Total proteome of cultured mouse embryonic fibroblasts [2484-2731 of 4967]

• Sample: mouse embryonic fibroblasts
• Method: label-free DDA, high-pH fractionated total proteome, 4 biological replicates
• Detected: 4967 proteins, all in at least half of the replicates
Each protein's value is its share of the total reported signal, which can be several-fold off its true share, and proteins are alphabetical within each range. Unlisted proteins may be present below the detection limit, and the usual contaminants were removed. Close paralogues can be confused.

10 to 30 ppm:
• Aatf Protein AATF [Q9JKX4]
• Abcb10 ATP-binding cassette sub-family B member 10, mitochondrial [Q9JI39]
• Abcb7 Iron-sulfur clusters transporter ABCB7, mitochondrial [Q61102]
• Abhd12 Lysophosphatidylserine lipase ABHD12 [Q99LR1]
• Acox1 Peroxisomal acyl-coenzyme A oxidase 1 [Q9R0H0]
• Acsl4 Long-chain-fatty-acid--CoA ligase 4 [Q9QUJ7]
• Acta1 Actin, alpha skeletal muscle [P68134]
• Actr10 Actin-related protein 10 [Q9QZB7]
• Adprs ADP-ribosylhydrolase ARH3 [Q8CG72]
• Agfg1 Arf-GAP domain and FG repeat-containing protein 1 [Q8K2K6]
• Agpat1 1-acyl-sn-glycerol-3-phosphate acyltransferase alpha [O35083]
• Aida Axin interactor, dorsalization-associated protein [Q8C4Q6]
• Aldh16a1 Aldehyde dehydrogenase family 16 member A1 [Q571I9]
• Alg2 Alpha-1,3/1,6-mannosyltransferase ALG2 [Q9DBE8]
• Alg5 Dolichyl-phosphate beta-glucosyltransferase [Q9DB25]
• Anapc5 Anaphase-promoting complex subunit 5 [Q8BTZ4]
• Angptl2 Angiopoietin-related protein 2 [Q9R045]
• Ankfy1 Rabankyrin-5 [Q810B6]
• Ankrd52 Serine/threonine-protein phosphatase 6 regulatory ankyrin repeat subunit C [Q8BTI7]
• Ap3s1 AP-3 complex subunit sigma-1 [Q9DCR2]
• Arfgap1 ADP-ribosylation factor GTPase-activating protein 1 [Q9EPJ9]
• Arhgap21 Rho GTPase-activating protein 21 [Q6DFV3]
• Asf1a Histone chaperone ASF1A [Q9CQE6]
• Aspscr1 Tether containing UBX domain for GLUT4 [Q8VBT9]
• Atg3 Ubiquitin-like-conjugating enzyme ATG3 [Q9CPX6]
• Atp6v1d V-type proton ATPase subunit D [P57746]
• Axl Tyrosine-protein kinase receptor UFO [Q00993]
• Baiap2 BAR/IMD domain-containing adapter protein 2 [Q8BKX1]
• Brcc3 Lys-63-specific deubiquitinase BRCC36 [P46737]
• Brd4 Bromodomain-containing protein 4 [Q9ESU6]
• Bub1b Mitotic checkpoint serine/threonine-protein kinase BUB1 beta [Q9Z1S0]
• Casp6 Caspase-6 [O08738]
• Cbr2 Carbonyl reductase [NADPH] 2 [P08074]
• Cc2d1a Coiled-coil and C2 domain-containing protein 1A [Q8K1A6]
• Ccdc12 Coiled-coil domain-containing protein 12 [Q8R344]
• Cdc16 Cell division cycle protein 16 homolog [Q8R349]
• Cdk9 Cyclin-dependent kinase 9 [Q99J95]
• Cdkn2b Cyclin-dependent kinase 4 inhibitor B [P55271]
• Cfap20 Cilia- and flagella-associated protein 20 [Q8BTU1]
• Chd1 Chromodomain-helicase-DNA-binding protein 1 [P40201]
• Chd8 Chromodomain-helicase-DNA-binding protein 8 [Q09XV5]
• Chlsn Cholesin [Q9CXL3]
• Clasp2 CLIP-associating protein 2 [Q8BRT1]
• Cog2 Conserved oligomeric Golgi complex subunit 2 [Q921L5]
• Cog4 Conserved oligomeric Golgi complex subunit 4 [Q8R1U1]
• Col2a1 Collagen alpha-1(II) chain [P28481]
• Copg2 Coatomer subunit gamma-2 [Q9QXK3]
• Cotl1 Coactosin-like protein [Q9CQI6]
• Cox7a2 Cytochrome c oxidase subunit 7A2, mitochondrial [P48771]
• Cpox Oxygen-dependent coproporphyrinogen-III oxidase, mitochondrial [P36552]
• Creb1 Cyclic AMP-responsive element-binding protein 1 [Q01147]
• Crlf3 Cytokine receptor-like factor 3 [Q9Z2L7]
• Cryz Quinone oxidoreductase [P47199]
• Cst3 Cystatin-C [P21460]
• Ctdnep1 CTD nuclear envelope phosphatase 1 [Q3TP92]
• Ctu2 Cytoplasmic tRNA 2-thiolation protein 2 [Q3U308]
• Cuta Protein CutA [Q9CQ89]
• Cybc1 Cytochrome b-245 chaperone 1 [Q3TYS2]
• Dag1 Dystroglycan 1 [Q62165]
• Dcun1d5 DCN1-like protein 5 [Q9CXV9]
• Degs1 Sphingolipid delta(4)-desaturase DES1 [O09005]
• Dhodh Dihydroorotate dehydrogenase (quinone), mitochondrial [O35435]
• Dhrs4 Dehydrogenase/reductase SDR family member 4 [Q99LB2]
• Dhx29 ATP-dependent RNA helicase DHX29 [Q6PGC1]
• Dhx30 ATP-dependent RNA helicase DHX30 [Q99PU8]
• Dhx8 ATP-dependent RNA helicase DHX8 [A2A4P0]
• Diaph3 Protein diaphanous homolog 3 [Q9Z207]
• Dip2b Disco-interacting protein 2 homolog B [Q3UH60]
• Dnajb6 DnaJ homolog subfamily B member 6 [O54946]
• Dnajc21 DnaJ homolog subfamily C member 21 [E9Q8D0]
• Dpp9 Dipeptidyl peptidase 9 [Q8BVG4]
• Drap1 Dr1-associated corepressor [Q9D6N5]
• Dusp3 Dual specificity protein phosphatase 3 [Q9D7X3]
• Ebp 3-beta-hydroxysteroid-Delta(8),Delta(7)-isomerase [P70245]
• Ehmt2 Histone-lysine N-methyltransferase EHMT2 [Q9Z148]
• Epb41l1 Band 4.1-like protein 1 [Q9Z2H5]
• Ephx1 Epoxide hydrolase 1 [Q9D379]
• Exoc8 Exocyst complex component 8 [Q6PGF7]
• Exosc5 Exosome complex component RRP46 [Q9CRA8]
• Fndc3b Fibronectin type III domain-containing protein 3B [Q6NWW9]
• Fyttd1 UAP56-interacting factor [Q91Z49]
• Gale UDP-glucose 4-epimerase [Q8R059]
• Gba1 Lysosomal acid glucosylceramidase [P17439]
• Gclc Glutamate--cysteine ligase catalytic subunit [P97494]
• Gins4 DNA replication complex GINS protein SLD5 [Q99LZ3]
• Glb1 Beta-galactosidase [P23780]
• Glrx5 Glutaredoxin-related protein 5, mitochondrial [Q80Y14]
• Gna13 Guanine nucleotide-binding protein subunit alpha-13 [P27601]
• Gnl3l Guanine nucleotide-binding protein-like 3-like protein [Q6PGG6]
• Golph3 Golgi phosphoprotein 3 [Q9CRA5]
• Gpc4 Glypican-4 [P51655]
• Gphn Gephyrin [Q8BUV3]
• Gys1 Glycogen [starch] synthase, muscle [Q9Z1E4]
• Hccs Holocytochrome c-type synthase [P53702]
• Hdac6 Protein deacetylase HDAC6 [Q9Z2V5]
• Heatr5a HEAT repeat-containing protein 5A [Q5PRF0]
• Herc4 Probable E3 ubiquitin-protein ligase HERC4 [Q6PAV2]
• Hip1r Huntingtin-interacting protein 1-related protein [Q9JKY5]
• Hnrnpul1 Heterogeneous nuclear ribonucleoprotein U-like protein 1 [Q8VDM6]
• Hspbap1 HSPB1-associated protein 1 [Q8BK58]
• Isoc1 Isochorismatase domain-containing protein 1 [Q91V64]
• Itpr3 Inositol 1,4,5-trisphosphate-gated calcium channel ITPR3 [P70227]
• Lin7c Protein lin-7 homolog C [O88952]
• Loxl3 Lysyl oxidase homolog 3 [Q9Z175]
• Lsm1 U6 snRNA-associated Sm-like protein LSm1 [Q8VC85]
• Lsm7 U6 snRNA-associated Sm-like protein LSm7 [Q9CQQ8]
• Lzic Protein LZIC [Q8K3C3]
• Map2k4 Dual specificity mitogen-activated protein kinase kinase 4 [P47809]
• Map4k4 Mitogen-activated protein kinase kinase kinase kinase 4 [P97820]
• Mavs Mitochondrial antiviral-signaling protein [Q8VCF0]
• Med27 Mediator of RNA polymerase II transcription subunit 27 [Q9DB40]
• Med30 Mediator of RNA polymerase II transcription subunit 30 [Q9CQI9]
• Mesd LRP chaperone MESD [Q9ERE7]
• Mfap1a Microfibrillar-associated protein 1A [C0HKD8]
• Mgat1 Alpha-1,3-mannosyl-glycoprotein 2-beta-N-acetylglucosaminyltransferase [P27808]
• Mon2 Protein MON2 homolog [Q80TL7]
• Morf4l1 Mortality factor 4-like protein 1 [P60762]
• Morf4l2 Mortality factor 4-like protein 2 [Q9R0Q4]
• Mov10 Putative helicase MOV-10 [P23249]
• Mrfap1 MORF4 family-associated protein 1 [Q9CQL7]
• Mrpl22 Large ribosomal subunit protein uL22m [Q8BU88]
• Mrpl41 Large ribosomal subunit protein mL41 [Q9CQN7]
• Mrpl55 Large ribosomal subunit protein mL55 [Q9CZ83]
• Mrps22 Small ribosomal subunit protein mS22 [Q9CXW2]
• Mrps31 Small ribosomal subunit protein mS31 [Q61733]
• Mtnd4 NADH-ubiquinone oxidoreductase chain 4 [P03911]
• Myo18a Unconventional myosin-XVIIIa [Q9JMH9]
• Myo9b Unconventional myosin-IXb [Q9QY06]
• Naf1 H/ACA ribonucleoprotein complex non-core subunit NAF1 [Q3UMQ8]
• Ncor2 Nuclear receptor corepressor 2 [Q9WU42]
• Ndufa12 NADH dehydrogenase [ubiquinone] 1 alpha subcomplex subunit 12 [Q7TMF3]
• Nek7 Serine/threonine-protein kinase Nek7 [Q9ES74]
• Nfic Nuclear factor 1 C-type [P70255]
• Nfkb1 Nuclear factor NF-kappa-B p105 subunit [P25799]
• Nipbl Nipped-B-like protein [Q6KCD5]
• Nnt NAD(P) transhydrogenase, mitochondrial [Q61941]
• Nol7 U3 small nucleolar RNA-associated protein NOL7 [Q9D7Z3]
• Nop16 Nucleolar protein 16 [Q9CPT5]
• Nrp1 Neuropilin-1 [P97333]
• Nup188 Nucleoporin NUP188 [Q6ZQH8]
• Opa1 Dynamin-like GTPase OPA1, mitochondrial [P58281]
• Osgep tRNA N6-adenosine threonylcarbamoyltransferase [Q8BWU5]
• Otud6b Deubiquitinase OTUD6B [Q8K2H2]
• Parn Poly(A)-specific ribonuclease PARN [Q8VDG3]
• Pcyox1l Prenylcysteine oxidase 1-like [Q8C7K6]
• Pde12 2',5'-phosphodiesterase 12 [Q3TIU4]
• Pdhx Pyruvate dehydrogenase protein X component, mitochondrial [Q8BKZ9]
• Phactr4 Phosphatase and actin regulator 4 [Q501J7]
• Pigu GPI-anchor transamidase component PIGU [Q8K358]
• Pik3c2a Phosphatidylinositol 4-phosphate 3-kinase C2 domain-containing subunit alpha [Q61194]
• Pla2g15 Lysosomal phospholipase A and acyltransferase [Q8VEB4]
• Plekhf1 Pleckstrin homology domain-containing family F member 1 [Q3TB82]
• Pmf1 Polyamine-modulated factor 1 [Q9CPV5]
• Pml Protein PML [Q60953]
• Polb DNA polymerase beta [Q8K409]
• Polr2c DNA-directed RNA polymerase II subunit RPB3 [P97760]
• Polr2i DNA-directed RNA polymerase II subunit RPB9 [P60898]
• Ppan Suppressor of SWI4 1 homolog [Q91YU8]
• Ppm1a Protein phosphatase 1A [P49443]
• Ppme1 Protein phosphatase methylesterase 1 [Q8BVQ5]
• Ppp4r3b Serine/threonine-protein phosphatase 4 regulatory subunit 3B [Q922R5]
• Prkab1 5'-AMP-activated protein kinase subunit beta-1 [Q9R078]
• Prmt3 Protein arginine N-methyltransferase 3 [Q922H1]
• Prps1 Ribose-phosphate pyrophosphokinase 1 [Q9D7G0]
• Psen1 Presenilin-1 [P49769]
• Ptges3 Prostaglandin E synthase 3 [Q9R0Q7]
• Ptpn12 Tyrosine-protein phosphatase non-receptor type 12 [P35831]
• Pwp2 Periodic tryptophan protein 2 homolog [Q8BU03]
• Pxn Paxillin [Q8VI36]
• Rab3gap1 Rab3 GTPase-activating protein catalytic subunit [Q80UJ7]
• Rab3gap2 Rab3 GTPase-activating protein non-catalytic subunit [Q8BMG7]
• Rab8a Ras-related protein Rab-8A [P55258]
• Rad23a UV excision repair protein RAD23 homolog A [P54726]
• Ranbp10 Ran-binding protein 10 [Q6VN19]
• Rasa3 Ras GTPase-activating protein 3 [Q60790]
• Rbbp5 Retinoblastoma-binding protein 5 [Q8BX09]
• Rbm27 RNA-binding protein 27 [Q5SFM8]
• Rbm28 RNA-binding protein 28 [Q8CGC6]
• Rbm42 RNA-binding protein 42 [Q91V81]
• Rbmxl1 RNA binding motif protein, X-linked-like-1 [Q91VM5]
• Rcn2 Reticulocalbin-2 [Q8BP92]
• Rida 2-iminobutanoate/2-iminopropanoate deaminase [P52760]
• Riok2 Serine/threonine-protein kinase RIO2 [Q9CQS5]
• Ripor1 Rho family-interacting cell polarization regulator 1 [Q68FE6]
• Rock1 Rho-associated protein kinase 1 [P70335]
• Rpap1 RNA polymerase II-associated protein 1 [Q80TE0]
• Rraga Ras-related GTP-binding protein A [Q80X95]
• Rrs1 Ribosome biogenesis regulatory protein homolog [Q9CYH6]
• Rtf1 RNA polymerase-associated protein RTF1 homolog [A2AQ19]
• Rufy1 RUN and FYVE domain-containing protein 1 [Q8BIJ7]
• S100a6 Protein S100-A6 [P14069]
• Samd4a Protein Smaug homolog 1 [Q8CBY1]
• Scaf1 Splicing factor, arginine/serine-rich 19 [Q5U4C3]
• Scaf8 SR-related and CTD-associated factor 8 [Q6DID3]
• Sco2 Protein SCO2 homolog, mitochondrial [Q8VCL2]
• Scp2 Sterol carrier protein 2 [P32020]
• Sel1l Protein sel-1 homolog 1 [Q9Z2G6]
• Senp3 Sentrin-specific protease 3 [Q9EP97]
• Sfr1 Swi5-dependent recombination DNA repair protein 1 homolog [Q8BP27]
• Sin3a Paired amphipathic helix protein Sin3a [Q60520]
• Sipa1 Signal-induced proliferation-associated protein 1 [P46062]
• Slc25a10 Mitochondrial dicarboxylate carrier [Q9QZD8]
• Slc7a5 Large neutral amino acids transporter small subunit 1 [Q9Z127]
• Slc7a6os Probable RNA polymerase II nuclear localization protein SLC7A6OS [Q7TPE5]
• Smad2 Mothers against decapentaplegic homolog 2 [Q62432]
• Smpd4 Sphingomyelin phosphodiesterase 4 [Q6ZPR5]
• Sntb2 Beta-2-syntrophin [Q61235]
• Snx27 Sorting nexin-27 [Q3UHD6]
• Specc1 Cytospin-B [Q5SXY1]
• Specc1l Cytospin-A [Q2KN98]
• Sptlc1 Serine palmitoyltransferase 1 [O35704]
• Stag1 Cohesin subunit SA-1 [Q9D3E6]
• Stk38 Serine/threonine-protein kinase 38 [Q91VJ4]
• Strip1 Striatin-interacting protein 1 [Q8C079]
• Strn4 Striatin-4 [P58404]
• Stx6 Syntaxin-6 [Q9JKK1]
• Tbc1d8b TBC1 domain family member 8B [A3KGB4]
• Tbk1 Serine/threonine-protein kinase TBK1 [Q9WUN2]
• Tbrg4 FAST kinase domain-containing protein 4 [Q91YM4]
• Tes Testin [P47226]
• Tfip11 Tuftelin-interacting protein 11 [Q9ERA6]
• Thoc5 THO complex subunit 5 homolog [Q8BKT7]
• Thumpd3 tRNA (guanine(6)-N(2))-methyltransferase THUMP3 [P97770]
• Timm17b Mitochondrial import inner membrane translocase subunit Tim17-B [Q9Z0V7]
• Tkfc Triokinase/FMN cyclase [Q8VC30]
• Tmem126a Transmembrane protein 126A [Q9D8Y1]
• Toe1 Target of EGR1 protein 1 [Q9D2E2]
• Tor1b Torsin-1B [Q9ER41]
• Trim56 E3 ubiquitin-protein ligase TRIM56 [Q80VI1]
• Ttc9c Tetratricopeptide repeat protein 9C [Q810A3]
• Tubb2a Tubulin beta-2A chain [Q7TMM9]
• Txn2 Thioredoxin, mitochondrial [P97493]
• Txndc12 Thioredoxin domain-containing protein 12 [Q9CQU0]
• Utp15 U3 small nucleolar RNA-associated protein 15 homolog [Q8C7V3]
• Utp25 U3 small nucleolar RNA-associated protein 25 homolog [Q8BTT6]
• Vps37b Vacuolar protein sorting-associated protein 37B [Q8R0J7]
• Wapl Wings apart-like protein homolog [Q65Z40]
• Wbp4 WW domain-binding protein 4 [Q61048]
• Wdhd1 WD repeat and HMG-box DNA-binding protein 1 [P59328]
• Wdr48 WD repeat-containing protein 48 [Q8BH57]
• Wdr74 WD repeat-containing protein 74 [Q8VCG3]
• Wdr75 WD repeat-containing protein 75 [Q3U821]
• Ylpm1 YLP motif-containing protein 1 [Q9R0I7]
• Zbtb7a Zinc finger and BTB domain-containing protein 7A [O88939]
• Zc3h11a Zinc finger CCCH domain-containing protein 11A [Q6NZF1]
• Zc3h4 Zinc finger CCCH domain-containing protein 4 [Q6ZPZ3]
• Zc3hc1 Zinc finger C3HC-type protein 1 [Q80YV2]
• Zwint Outer kinetochore KNL1 complex subunit ZWINT [Q9CQU5]